# BP2788 (PIN domain-containing protein), Bordetella pertussis

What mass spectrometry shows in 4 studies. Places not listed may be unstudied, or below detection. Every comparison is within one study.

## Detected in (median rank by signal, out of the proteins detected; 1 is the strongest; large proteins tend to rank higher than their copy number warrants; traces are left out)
* cultured cells: no. 330 of 1500 (4 studies, 160 to 530)

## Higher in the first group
* hfq deletion vs wild type, both in iron-replete medium, in Bordetella pertussis Tohama I cultured in Steiner-Scholte medium: 2.2x (n=4)
* hfq deletion vs wild type, both in iron-depleted medium, in Bordetella pertussis Tohama I cultured in Steiner-Scholte medium: 1.8x (n=4)